# Trypanosoma cruzi Tc00.1047053506321.280 (Uncharacterized protein) [Q4DYE0]

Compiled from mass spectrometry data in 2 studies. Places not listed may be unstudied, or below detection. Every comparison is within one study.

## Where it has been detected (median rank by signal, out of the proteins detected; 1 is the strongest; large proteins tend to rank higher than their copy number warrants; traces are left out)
• epimastigotes; no. 410 of 7500 (1 study)
• cultured cells; no. 250 of 1900 (1 study)
• cultured cells; no. 360 of 1900 (1 study)
• amastigotes; no. 750 of 4700 (1 study)
• trypomastigotes; no. 670 of 3400 (1 study)

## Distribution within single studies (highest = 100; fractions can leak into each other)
• epimastigotes 100, trypomastigotes 57, amastigotes 44

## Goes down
• Trypanosoma cruzi CL Brener parasites | amastigote vs epimastigote stage | 2.3-fold (n=8)